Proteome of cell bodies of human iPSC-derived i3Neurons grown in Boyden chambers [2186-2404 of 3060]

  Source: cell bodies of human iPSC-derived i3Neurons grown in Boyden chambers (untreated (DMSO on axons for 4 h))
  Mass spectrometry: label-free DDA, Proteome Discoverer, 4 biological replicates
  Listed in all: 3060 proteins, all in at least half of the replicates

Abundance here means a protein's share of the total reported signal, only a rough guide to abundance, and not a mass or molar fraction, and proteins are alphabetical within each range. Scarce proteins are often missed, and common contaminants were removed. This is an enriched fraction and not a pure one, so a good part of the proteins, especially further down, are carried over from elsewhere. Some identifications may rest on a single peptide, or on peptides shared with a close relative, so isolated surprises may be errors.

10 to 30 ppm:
  ABHD12, Lysophosphatidylserine lipase ABHD12
  ABRAXAS2, BRISC complex subunit Abraxas 2
  ACAD8, Isobutyryl-CoA dehydrogenase, mitochondrial
  ADSS2, Adenylosuccinate synthetase isozyme 2
  AFAP1, Actin filament-associated protein 1
  AK4, Adenylate kinase 4, mitochondrial
  AKAP8L, A-kinase anchor protein 8-like
  ANO10, Anoctamin-10
  APOO, MICOS complex subunit MIC26
  APPL1, DCC-interacting protein 13-alpha
  AQR, RNA helicase aquarius
  ARHGAP21, Rho GTPase-activating protein 21
  ARHGEF2, Rho guanine nucleotide exchange factor 2
  ARIH1, E3 ubiquitin-protein ligase ARIH1
  ARL8B, ADP-ribosylation factor-like protein 8B
  ATG3, Ubiquitin-like-conjugating enzyme ATG3
  ATP6AP2, Renin receptor
  ATP6V1F, V-type proton ATPase subunit F
  ATRN, Attractin
  BCKDHA, 2-oxoisovalerate dehydrogenase subunit alpha, mitochondrial
  BOLA2, BolA-like protein 2
  BRSK2, Serine/threonine-protein kinase BRSK2
  C11orf54, Ester hydrolase C11orf54
  CAMSAP1, Calmodulin-regulated spectrin-associated protein 1
  CBL, E3 ubiquitin-protein ligase CBL
  CBSL, Cystathionine beta-synthase-like protein
  CCDC47, PAT complex subunit CCDC47
  CDK11A, Cyclin-dependent kinase 11A
  CDK9, Cyclin-dependent kinase 9
  CHMP7, Charged multivesicular body protein 7
  CLINT1, Clathrin interactor 1
  CLTB, Clathrin light chain B
  CRYZ, Quinone oxidoreductase
  CYB5A, Cytochrome b5
  DAB2IP, Disabled homolog 2-interacting protein
  DARS2, Aspartate--tRNA ligase, mitochondrial
  DRAP1, Dr1-associated corepressor
  DYNLL2, Dynein light chain 2, cytoplasmic
  EDF1, Endothelial differentiation-related factor 1
  EI24, Etoposide-induced protein 2.4 homolog
  EIF2B3, Translation initiation factor eIF2B subunit gamma
  ELAC2, Zinc phosphodiesterase ELAC protein 2
  EXOG, Nuclease EXOG, mitochondrial
  FN3K, Fructosamine-3-kinase
  GIT1, ARF GTPase-activating protein GIT1
  GLRX, Glutaredoxin-1
  GLRX5, Glutaredoxin-related protein 5, mitochondrial
  GNA12, Guanine nucleotide-binding protein subunit alpha-12
  HMGCL, Hydroxymethylglutaryl-CoA lyase, mitochondrial
  HSBP1, Heat shock factor-binding protein 1
  INPP5F, Phosphatidylinositide phosphatase SAC2
  KBTBD11, Kelch repeat and BTB domain-containing protein 11
  LAMTOR1, Ragulator complex protein LAMTOR1
  LIG3, DNA ligase 3
  LIN7C, Protein lin-7 homolog C
  LRSAM1, E3 ubiquitin-protein ligase LRSAM1
  LSM14B, Protein LSM14 homolog B
  LSM5, U6 snRNA-associated Sm-like protein LSm5
  LSM6, U6 snRNA-associated Sm-like protein LSm6
  LY6H, Lymphocyte antigen 6H
  MACROD1, ADP-ribose glycohydrolase MACROD1
  MFN1, Mitofusin-1
  MINPP1, Multiple inositol polyphosphate phosphatase 1
  MRPL46, Large ribosomal subunit protein mL46
  MRPS5, Small ribosomal subunit protein uS5m
  MSI1, RNA-binding protein Musashi homolog 1
  MTMR2, Phosphatidylinositol-3,5-bisphosphate 3-phosphatase MTMR2
  MTMR6, Phosphatidylinositol-3,5-bisphosphate 3-phosphatase MTMR6
  MTREX, Exosome RNA helicase MTR4
  NAA10, N-alpha-acetyltransferase 10
  NAXD, ATP-dependent (S)-NAD(P)H-hydrate dehydratase
  NECTIN1, Nectin-1
  NIF3L1, NIF3-like protein 1
  NIT1, Deaminated glutathione amidase
  NUB1, NEDD8 ultimate buster 1
  OSTF1, Osteoclast-stimulating factor 1
  PAM, Peptidyl-glycine alpha-amidating monooxygenase
  PDE6D, Retinal rod rhodopsin-sensitive cGMP 3',5'-cyclic phosphodiesterase subunit delta
  PIGK, GPI-anchor transamidase
  PITPNA, Phosphatidylinositol transfer protein alpha isoform
  PKN1, Serine/threonine-protein kinase N1
  PLCB1, 1-phosphatidylinositol 4,5-bisphosphate phosphodiesterase beta-1
  PLEKHA5, Pleckstrin homology domain-containing family A member 5
  POLDIP2, Polymerase delta-interacting protein 2
  PPAT, Amidophosphoribosyltransferase
  PRP4K, Serine/threonine-protein kinase PRP4 homolog
  PURA, Transcriptional activator protein Pur-alpha
  RAB33A, Ras-related protein Rab-33A
  RAB3IP, Rab-3A-interacting protein
  RALGAPB, Ral GTPase-activating protein subunit beta
  RBM14, RNA-binding protein 14
  RIMOC1, RAB7A-interacting MON1-CCZ1 complex subunit 1
  RMND1, Required for meiotic nuclear division protein 1 homolog
  RP2, Protein XRP2
  RPL32, Large ribosomal subunit protein eL32
  RPTOR, Regulatory-associated protein of mTOR
  SART1, U4/U6.U5 tri-snRNP-associated protein 1
  SCP2, Sterol carrier protein 2
  SEL1L, Protein sel-1 homolog 1
  SEMA4C, Semaphorin-4C
  SGPL1, Sphingosine-1-phosphate lyase 1
  SH3PXD2B, SH3 and PX domain-containing protein 2B
  SLC1A4, Neutral amino acid transporter A
  SLC35E1, Solute carrier family 35 member E1
  SNX27, Sorting nexin-27
  SRSF5, Serine/arginine-rich splicing factor 5
  STAG2, Cohesin subunit SA-2
  SUMO1, Small ubiquitin-related modifier 1
  SVIP, Small VCP/p97-interacting protein
  SYN3, Synapsin-3
  SYNGR1, Synaptogyrin-1
  SYNJ2BP, Synaptojanin-2-binding protein
  TBL2, Transducin beta-like protein 2
  TENM4, Teneurin-4
  TIGAR, Fructose-2,6-bisphosphatase TIGAR
  TMEM109, Voltage-gated monoatomic cation channel TMEM109
  TMEM147, BOS complex subunit TMEM147
  TOM1L2, TOM1-like protein 2
  TRAPPC3, Trafficking protein particle complex subunit 3
  UBE2G1, Ubiquitin-conjugating enzyme E2 G1
  UNC45A, Protein unc-45 homolog A
  UQCRH, Cytochrome b-c1 complex subunit 6, mitochondrial
  VASP, Vasodilator-stimulated phosphoprotein
  VAV3, Guanine nucleotide exchange factor VAV3
  VPS51, Vacuolar protein sorting-associated protein 51 homolog
  WDR3, WD repeat-containing protein 3
  XRCC1, DNA repair protein XRCC1
  ZMYM2, Zinc finger MYM-type protein 2

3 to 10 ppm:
  ABCA3, Phospholipid-transporting ATPase ABCA3
  ABRACL, Costars family protein ABRACL
  AIP, AH receptor-interacting protein
  AKAP9, A-kinase anchor protein 9
  AP3S1, AP-3 complex subunit sigma-1
  B3GAT3, Galactosylgalactosylxylosylprotein 3-beta-glucuronosyltransferase 3
  B4GAT1, Beta-1,4-glucuronyltransferase 1
  BCAS2, Pre-mRNA-splicing factor SPF27
  BRCC3, Lys-63-specific deubiquitinase BRCC36
  BRD3, Bromodomain-containing protein 3
  C8orf82, UPF0598 protein C8orf82
  CD2BP2, CD2 antigen cytoplasmic tail-binding protein 2
  CDH13, Cadherin-13
  CELF1, CUGBP Elav-like family member 1
  CHGA, Chromogranin-A
  CHMP3, Charged multivesicular body protein 3
  COLGALT1, Procollagen galactosyltransferase 1
  COMMD9, COMM domain-containing protein 9
  CPSF1, Cleavage and polyadenylation specificity factor subunit 1
  DCLK2, Serine/threonine-protein kinase DCLK2
  DCTN6, Dynactin subunit 6
  DGLUCY, D-glutamate cyclase, mitochondrial
  DMD, Dystrophin
  EMC3, ER membrane protein complex subunit 3
  FMR1, Fragile X messenger ribonucleoprotein 1
  FNTA, Protein farnesyltransferase/geranylgeranyltransferase type-1 subunit alpha
  FYTTD1, UAP56-interacting factor
  GALNT2, Polypeptide N-acetylgalactosaminyltransferase 2
  GEMIN5, Gem-associated protein 5
  GOLM1, Golgi membrane protein 1
  GPAA1, GPI-anchor transamidase component GPAA1
  GPC1, Glypican-1
  GRM2, Metabotropic glutamate receptor 2
  GRPEL1, GrpE protein homolog 1, mitochondrial
  HARS2, Histidine--tRNA ligase, mitochondrial
  HECTD3, E3 ubiquitin-protein ligase HECTD3
  IDE, Insulin-degrading enzyme
  IDH3B, Isocitrate dehydrogenase [NAD] subunit beta, mitochondrial
  IFT27, Intraflagellar transport protein 27 homolog
  IRF2BPL, Probable E3 ubiquitin-protein ligase IRF2BPL
  KDELR2, ER lumen protein-retaining receptor 2
  KRTCAP2, Dolichyl-diphosphooligosaccharide--protein glycosyltransferase subunit KCP2
  LRRC4B, Leucine-rich repeat-containing protein 4B
  LRRC8A, Volume-regulated anion channel subunit LRRC8A
  MLYCD, Malonyl-CoA decarboxylase, mitochondrial
  MPZL1, Myelin protein zero-like protein 1
  MRPL4, Large ribosomal subunit protein uL4m
  MRPS31, Small ribosomal subunit protein mS31
  NARS2, Asparaginyl-tRNA synthetase
  NCBP2, Nuclear cap-binding protein subunit 2
  NDRG1, Protein NDRG1
  NDRG2, Protein NDRG2
  NDUFB5, NADH dehydrogenase [ubiquinone] 1 beta subcomplex subunit 5, mitochondrial
  NEFH, Neurofilament heavy polypeptide
  NLGN4X, Neuroligin-4, X-linked
  NUDCD1, NudC domain-containing protein 1
  PAF1, RNA polymerase II-associated factor 1 homolog
  PC, Pyruvate carboxylase, mitochondrial
  PCDHA6, Protocadherin alpha-6
  PCSK1N, ProSAAS
  PDE10A, cAMP and cAMP-inhibited cGMP 3',5'-cyclic phosphodiesterase 10A
  PEF1, Peflin
  PITPNB, Phosphatidylinositol transfer protein beta isoform
  PLPPR3, Phospholipid phosphatase-related protein type 3
  POLR2A, DNA-directed RNA polymerase II subunit RPB1
  PTRH2, Peptidyl-tRNA hydrolase 2, mitochondrial
  PUDP, Pseudouridine-5'-phosphatase
  RAB3B, Ras-related protein Rab-3B
  RAP1A, Ras-related protein Rap-1A
  RAPH1, Ras-associated and pleckstrin homology domains-containing protein 1
  RBM12B, RNA-binding protein 12B
  RETREG3, Reticulophagy regulator 3
  SAMHD1, Deoxynucleoside triphosphate triphosphohydrolase SAMHD1
  SATB1, DNA-binding protein SATB1
  SCAF8, SR-related and CTD-associated factor 8
  SLC1A5, Neutral amino acid transporter B(0)
  SLC4A8, Electroneutral sodium bicarbonate exchanger 1
  SLC8A2, Sodium/calcium exchanger 2
  SLIRP, SRA stem-loop-interacting RNA-binding protein, mitochondrial
  SMARCA1, SWI/SNF-related matrix-associated actin-dependent regulator of chromatin subfamily A member 1
  SPTLC1, Serine palmitoyltransferase 1
  SRCIN1, SRC kinase signaling inhibitor 1
  STAM2, Signal transducing adapter molecule 2
  STK24, Serine/threonine-protein kinase 24
  STRN, Striatin
  STXBP5, Syntaxin-binding protein 5
  SURF1, Surfeit locus protein 1
  TLCD3B, Ceramide synthase
  TMEM167A, Protein kish-A
  TUBG1, Tubulin gamma-1 chain
  UFD1, Ubiquitin recognition factor in ER-associated degradation protein 1